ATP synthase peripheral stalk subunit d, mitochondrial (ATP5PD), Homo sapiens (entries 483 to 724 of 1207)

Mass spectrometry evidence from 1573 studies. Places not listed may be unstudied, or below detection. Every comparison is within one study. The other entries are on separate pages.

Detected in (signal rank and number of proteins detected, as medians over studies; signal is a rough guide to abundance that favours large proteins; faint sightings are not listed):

* induced regulatory T cells [rank 560 of 3500 (1 study)]
* urothelial tumor cells [rank 580 of 3700 (1 study)]
* Hs 578T cells [rank 710 of 5600 (2 studies, 360 to 1100)]
* iPS cells [rank 550 of 3400 (5 studies, 370 to 980)]
* Ramos cells [rank 640 of 4500 (5 studies, 370 to 690)]
* endometrium [rank 600 of 4000 (1 study)]
* PC-3 cells [rank 730 of 5800 (10 studies, middle half 590 to 840)]
* white blood cells [rank 440 of 2100 (2 studies, 290 to 590)]
* liver sinusoidal endothelial cells [rank 800 of 6800 (1 study)]
* keratinocytes [rank 620 of 4100 (6 studies, 560 to 1600)]
* prostate tumor xenograft [rank 370 of 1500 (1 study)]
* coronary artery [rank 290 of 880 (1 study)]
* Huh1 cells [rank 740 of 5900 (2 studies, 470 to 1000)]
* H292 cells [rank 400 of 1700 (1 study)]
* iPSC-derived skeletal muscle cells [rank 330 of 1200 (1 study)]
* internal thoracic artery endothelial cells [rank 540 of 3000 (1 study)]
* iPSC-derived cardiomyocyte differentiation culture [rank 640 of 4400 (1 study)]
* A375 cells [rank 730 of 5600 (14 studies, middle half 540 to 1300)]
* PL-21 cells [rank 740 of 5700 (1 study)]
* iPSC-derived astrocytes [rank 810 of 6800 (4 studies, 72 to 1300)]
* AGS cells [rank 710 of 5300 (3 studies, 600 to 1200)]
* SW480 cells [rank 790 of 6500 (9 studies, middle half 590 to 830)]
* coronary artery smooth muscle cells [rank 590 of 3600 (2 studies, 540 to 640)]
* RCC4 cells [rank 790 of 6300 (1 study)]
* hESC-derived organoids [rank 840 of 7200 (1 study)]
* CaOV3 cells [rank 700 of 5000 (1 study)]
* MOLT-16 cells [rank 580 of 3400 (1 study)]
* kidney organoids [rank 620 of 3800 (2 studies, 300 to 940)]
* NB4 cells [rank 700 of 4900 (2 studies, 660 to 750)]
* A549 cells (Homo sapiens with Human adenovirus C serotype 5) [rank 750 of 5600 (1 study)]
* brainstem [rank 640 of 4000 (1 study)]
* umbilical vein endothelial cells [rank 650 of 4100 (6 studies, 470 to 980)]
* semen [rank 430 of 1800 (1 study)]
* DLD-1 cells [rank 660 of 4200 (8 studies, middle half 570 to 700)]
* breast cell lines [rank 490 of 2300 (1 study)]
* HT-1080 cells [rank 720 of 5000 (5 studies, 410 to 1500)]
* RKO cells [rank 760 of 5600 (8 studies, middle half 660 to 1100)]
* LS174T cells [rank 710 of 4700 (2 studies, 410 to 1000)]
* breast tumor [rank 660 of 4100 (7 studies, 160 to 880)]
* monocyte-derived dendritic cells [rank 480 of 2100 (1 study)]
* trophectoderm stem cells [rank 570 of 3000 (1 study)]
* nasal mucosa [rank 660 of 4000 (1 study)]
* olfactory neuroepithelial cells [rank 560 of 2900 (1 study)]
* MDA-MB-468 cells [rank 780 of 5600 (5 studies, 650 to 1200)]
* HCA2 fibroblasts [rank 460 of 2000 (1 study)]
* HCC827 cells [rank 700 of 4500 (2 studies, 570 to 840)]
* lentoid bodies [rank 980 of 8700 (1 study)]
* WaGa cells (Homo sapiens with Merkel cell polyomavirus) [rank 680 of 4200 (1 study)]
* olfactory bulb [rank 580 of 3000 (2 studies, 310 to 850)]
* activated CD4+ T cells [rank 620 of 3400 (1 study)]
* trophoblast stem cells [rank 760 of 5200 (2 studies, 480 to 1000)]
* neural stem cell spheroids [rank 540 of 2600 (1 study)]
* H4 neuroglioma cells [rank 620 of 3500 (1 study)]
* QH cells [rank 630 of 3500 (1 study)]
* pancreatic tumor epithelium [rank 600 of 3200 (1 study)]
* carotid atherosclerotic plaque [rank 590 of 3000 (2 studies, 400 to 780)]
* KURAMOCHI cells [rank 760 of 5100 (1 study)]
* HSC-6 cells [rank 610 of 3200 (1 study)]
* amnion [rank 490 of 2100 (1 study)]
* glioblastoma [rank 610 of 3200 (7 studies, 340 to 760)]
* naive T cells [rank 790 of 5400 (1 study)]
* HaCaT cells [rank 510 of 2300 (10 studies, middle half 410 to 700)]
* SNU-C5 cells (Homo sapiens with Escherichia coli) [rank 1000 of 9100 (1 study)]
* pancreatic β-like cell spheroids [rank 520 of 2400 (1 study)]
* BLM cells [rank 940 of 7700 (1 study)]
* tumor [rank 850 of 6200 (1 study)]
* esophageal epithelium [rank 540 of 2500 (1 study)]
* stem cell-derived cardiomyocyte aggregates [rank 680 of 4000 (1 study)]
* lung tumor [rank 740 of 4700 (5 studies, 400 to 1200)]
* frontal lobe [rank 590 of 3000 (1 study)]
* rectal cancer [rank 690 of 4000 (1 study)]
* SK-N-SH cells [rank 630 of 3300 (1 study)]
* pancreatic ductal adenocarcinoma cells [rank 410 of 1400 (1 study)]
* C3A cells [rank 640 of 3400 (1 study)]
* dermal microvascular endothelial cells [rank 890 of 6700 (2 studies, 520 to 1300)]
* SW1463 cells [rank 1000 of 8600 (1 study)]
* PNT1A cells [rank 800 of 5300 (1 study)]
* visceral adipose tissue [rank 520 of 2300 (3 studies, 500 to 1200)]
* SNU-C5 cells [rank 980 of 8000 (1 study)]
* ACHN cells [rank 640 of 3400 (1 study)]
* thymus [rank 610 of 3100 (1 study)]
* glomeruli [rank 690 of 3800 (2 studies, 650 to 720)]
* SET-2 cells [rank 850 of 5900 (1 study)]
* Burkitt lymphoma tumor [rank 770 of 4900 (1 study)]
* CD34+ hematopoietic stem/progenitor cells [rank 930 of 7000 (1 study)]
* femoral artery [rank 680 of 3600 (1 study)]
* organotypic epidermis [rank 920 of 6700 (1 study)]
* cultured breast cell line [rank 940 of 6900 (1 study)]
* SW620 cells [rank 800 of 5000 (6 studies, 550 to 1800)]
* epiretinal membrane [rank 380 of 1200 (1 study)]
* SU-DIPGXIII cells [rank 580 of 2600 (1 study)]
* glioblastoma stem cells [rank 610 of 2900 (2 studies, 340 to 880)]
* lung [rank 620 of 3100 (11 studies, middle half 500 to 750)]
* KG-1a cells [rank 880 of 6000 (1 study)]
* SeAx cells [rank 670 of 3500 (1 study)]
* A549 cells (Homo sapiens with Influenza B virus) [rank 830 of 5300 (1 study)]
* CHLA-266 cells [rank 600 of 2700 (1 study)]
* SW1990 cells [rank 960 of 7000 (1 study)]
* dental pulp [rank 340 of 870 (1 study)]
* aortic valve [rank 710 of 3800 (1 study)]
* U2OS cells [rank 790 of 4700 (19 studies, middle half 460 to 1200)]
* differentiated neurons [rank 660 of 3200 (1 study)]
* AsPC-1 cells [rank 730 of 4000 (3 studies, 490 to 1200)]
* endothelial cells [rank 600 of 2700 (2 studies, 240 to 960)]
* ECRF24 cells [rank 670 of 3300 (1 study)]
* infrarenal aorta [rank 570 of 2300 (1 study)]
* Expi293F cells [rank 680 of 3400 (1 study)]
* urinary bladder [rank 660 of 3100 (2 studies, 380 to 930)]
* adipose-derived stem cells [rank 660 of 3100 (1 study)]
* oocytes [rank 520 of 1900 (1 study)]
* differentiated SH-SY5Y cells [rank 440 of 1300 (1 study)]
* Tig120 fibroblasts [rank 710 of 3500 (1 study)]
* iPSC-derived myoblasts [rank 910 of 5700 (1 study)]
* ovarian carcinoma [rank 800 of 4400 (1 study)]
* iPSC-derived midbrain progenitor cells [rank 990 of 6700 (1 study)]
* lymph node [rank 540 of 2000 (1 study)]
* choroid plexus organoids [rank 960 of 6300 (1 study)]
* TEX cells [rank 1000 of 6800 (1 study)]
* pancreas [rank 730 of 3600 (6 studies, 600 to 1300)]
* neutrophils [rank 650 of 2900 (5 studies, 170 to 1400)]
* neuroblastoma cells [rank 630 of 2700 (2 studies, 220 to 1000)]
* epidermal keratinocytes [rank 660 of 2900 (3 studies, 620 to 1300)]
* aortic smooth muscle cells [rank 880 of 5300 (1 study)]
* endometrial stromal cells [rank 430 of 1300 (1 study)]
* SK-N-SH cells (Homo sapiens with Japanese encephalitis virus) [rank 690 of 3200 (1 study)]
* pancreatic neuroendocrine neoplasm [rank 1000 of 7000 (1 study)]
* RPE1 cells [rank 760 of 3800 (4 studies, 440 to 950)]
* stratum corneum [rank 730 of 3500 (1 study)]
* CD8+ T cell clones [rank 660 of 2800 (1 study)]
* vestibular schwannoma [rank 280 of 530 (1 study)]
* dental pulp stem cells [rank 810 of 4400 (1 study)]
* oral squamous cell carcinoma tissue [rank 510 of 1700 (1 study)]
* SK-N-SH cells (Homo sapiens with West Nile virus) [rank 700 of 3200 (1 study)]
* tubulointerstitium [rank 440 of 1300 (1 study)]
* carotid artery [rank 580 of 2200 (1 study)]
* HCT-15 cells [rank 960 of 5900 (2 studies, 170 to 1700)]
* epidermis [rank 540 of 1900 (5 studies, 260 to 940)]
* SQ20B cells [rank 710 of 3200 (1 study)]
* SNU-423 cells [rank 1000 of 6600 (1 study)]
* dermal fibroblasts [rank 920 of 5300 (10 studies, middle half 470 to 1200)]
* meibomian gland carcinoma cells [rank 770 of 3800 (1 study)]
* HFFF-TERT fibroblasts [rank 1000 of 6900 (2 studies, 700 to 1400)]
* A549 cells (Homo sapiens with Severe acute respiratory syndrome coronavirus 2) [rank 800 of 4100 (4 studies, 680 to 1800)]
* medulloblastoma tumor [rank 1100 of 8300 (1 study)]
* glioma stem cells [rank 1100 of 7000 (3 studies, 530 to 2200)]
* ileal surface epithelium [rank 410 of 1100 (1 study)]
* ES-2 cells [rank 890 of 4800 (1 study)]
* small airway [rank 660 of 2600 (1 study)]
* C-28/I2 cells [rank 790 of 3800 (1 study)]
* MRC-5 cells (Homo sapiens with Simian adenovirus Y25 with Severe acute respiratory syndrome coronavirus 2) [rank 980 of 5900 (1 study)]
* monocytes (Homo sapiens with Zika virus) [rank 690 of 2800 (1 study)]
* A375R cells [rank 970 of 5600 (1 study)]
* MUTZ-3 cells [rank 830 of 4200 (1 study)]
* BT-474 cells [rank 960 of 5600 (3 studies, 200 to 2400)]
* epithelium overlying fibroblastic foci [rank 650 of 2500 (1 study)]
* HFFF-TERT fibroblasts (Homo sapiens with Vaccinia virus) [rank 1100 of 6900 (2 studies, 740 to 1400)]
* WM-266-4 cells [rank 640 of 2500 (1 study)]
* luminal progenitor cells [rank 1000 of 5800 (1 study)]
* RPTEC/TERT1 cells [rank 750 of 3300 (2 studies, 710 to 800)]
* BT-549 cells [rank 1000 of 5900 (4 studies, 820 to 2500)]
* bladder cancer cell lines [rank 920 of 4900 (1 study)]
* JSQ-3 cells [rank 760 of 3300 (1 study)]
* SK-N-BE(2) cells [rank 1100 of 6600 (2 studies, 1000 to 1200)]
* HaCaT cells (Homo sapiens with Human alphaherpesvirus 1) [rank 1000 of 5800 (1 study)]
* K029A cells [rank 1100 of 6600 (1 study)]
* bronchial epithelial cells [rank 910 of 4600 (2 studies, 150 to 1700)]
* JeKo-1 cells [rank 1000 of 5500 (1 study)]
* NB1 cells [rank 1200 of 8300 (2 studies, 300 to 2200)]
* A549-hACE2 cells [rank 1100 of 6700 (1 study)]
* patient-derived tumoroids [rank 1100 of 6600 (1 study)]
* A-498 cells [rank 990 of 5300 (2 studies, 830 to 1100)]
* lung airway cells [rank 520 of 1500 (1 study)]
* naive pluripotent stem cells [rank 890 of 4300 (1 study)]
* urothelial tumoroids [rank 840 of 3800 (1 study)]
* gingival crevicular fluid (Homo sapiens with microbial community) [rank 670 of 2500 (1 study)]
* HPAC cells [rank 670 of 2400 (3 studies, 570 to 1200)]
* fibroblasts (Homo sapiens with Human betaherpesvirus 5) [rank 1100 of 6900 (1 study)]
* bone marrow reticulocytes [rank 580 of 1700 (1 study)]
* Caki-2 cells [rank 790 of 3300 (1 study)]
* medulla oblongata [rank 750 of 2900 (1 study)]
* macrophages [rank 840 of 3600 (2 studies, 260 to 1400)]
* OV81.2 cells [rank 1200 of 7200 (1 study)]
* LM3 cells [rank 1000 of 5300 (1 study)]
* SGBS preadipocytes [rank 720 of 2600 (1 study)]
* breast [rank 720 of 2600 (5 studies, 290 to 1200)]
* bone marrow mesenchymal progenitor cells [rank 830 of 3500 (1 study)]
* MDA-MB-231 cells [rank 950 of 4500 (37 studies, middle half 810 to 1400)]
* A549-hACE2 cells (Homo sapiens with Severe acute respiratory syndrome coronavirus 2) [rank 1200 of 6700 (1 study)]
* NCI-H1568 cells [rank 1200 of 7200 (1 study)]
* ACH-3P cells [rank 720 of 2600 (1 study)]
* pluripotent stem cells [rank 1100 of 5600 (1 study)]
* Hs 766T cells [rank 700 of 2400 (2 studies, 690 to 720)]
* UM-UC-3 cells [rank 920 of 4100 (2 studies, 610 to 1200)]
* 2102Ep cells [rank 820 of 3200 (1 study)]
* Caki-1 cells [rank 680 of 2200 (3 studies, 320 to 750)]
* lymphoblastoid cells [rank 870 of 3600 (2 studies, 420 to 1300)]
* dermal lymphatic endothelial cells [rank 990 of 4600 (1 study)]
* CFPAC-1 cells [rank 680 of 2200 (2 studies, 550 to 810)]
* iPSC-derived cardioids [rank 980 of 4600 (1 study)]
* tumor pericytes [rank 1100 of 5600 (1 study)]
* SK-N-BE(2) cells (Homo sapiens with Human alphaherpesvirus 3) [rank 1100 of 5600 (1 study)]
* AML blasts [rank 1100 of 5800 (2 studies, 400 to 1800)]
* uterosacral ligament [rank 430 of 870 (1 study)]
* BJ-5ta cells [rank 1200 of 6400 (1 study)]
* OE19 cells [rank 840 of 3200 (1 study)]
* 786-O cells [rank 640 of 1900 (2 studies, 480 to 800)]
* KM12 cells [rank 1100 of 5500 (2 studies, 490 to 1700)]
* HFE145 cells [rank 720 of 2400 (1 study)]
* pancreatic cancer cells [rank 1200 of 6300 (3 studies, 430 to 1300)]
* HPNE cells [rank 1000 of 4900 (1 study)]
* colon organoids [rank 860 of 3300 (3 studies, 320 to 1300)]
* iris [rank 790 of 2800 (1 study)]
* podocytes [rank 740 of 2400 (1 study)]
* NBL-S cells [rank 940 of 3900 (1 study)]
* prostate [rank 760 of 2500 (3 studies, 360 to 1000)]
* HFFF2 cells (Homo sapiens with Human betaherpesvirus 5) [rank 1200 of 6800 (1 study)]
* neuroepithelial stem cells [rank 860 of 3200 (1 study)]
* endometrial organoids [rank 490 of 1100 (1 study)]
* Patu-T cells [rank 800 of 2800 (1 study)]
* dermis [rank 730 of 2300 (3 studies, 350 to 960)]
* HFF-1 cells [rank 1000 of 4700 (4 studies, 660 to 1200)]
* H226 cells [rank 860 of 3100 (1 study)]
* H9 embryonic stem cells [rank 1000 of 4600 (1 study)]
* KM12C cells [rank 1300 of 6800 (1 study)]
* SUIT-2 cells [rank 740 of 2300 (2 studies, 660 to 820)]
* SiHa cells (Homo sapiens with Human papillomavirus type 16) [rank 970 of 3900 (1 study)]
* blood [rank 900 of 3400 (1 study)]
* GAMG cells [rank 1300 of 7000 (2 studies, 1200 to 1400)]
* iPSC-derived neurons [rank 1300 of 6800 (6 studies, 170 to 2300)]
* alveoli [rank 580 of 1400 (1 study)]
* SU.86.86 cells [rank 1400 of 7900 (1 study)]
* iPSC-derived neural stem cells [rank 600 of 1500 (1 study)]
* anus [rank 790 of 2600 (1 study)]
* WPMY-1 cells [rank 870 of 3100 (1 study)]
* RT-112 cells [rank 800 of 2600 (1 study)]
* A549-ACE2 cells [rank 1200 of 5700 (3 studies, 860 to 1600)]
* A549-ACE2 cells (Homo sapiens with Severe acute respiratory syndrome coronavirus 2) [rank 1200 of 5700 (3 studies, 900 to 1700)]
* NCI-H929 cells [rank 1500 of 8500 (1 study)]
* foreskin fibroblasts [rank 870 of 3000 (3 studies, 740 to 1200)]
* KM12SM cells [rank 1300 of 6700 (1 study)]
* MO3.13 cells [rank 680 of 1800 (4 studies, 580 to 900)]
* PL45 cells [rank 790 of 2500 (1 study)]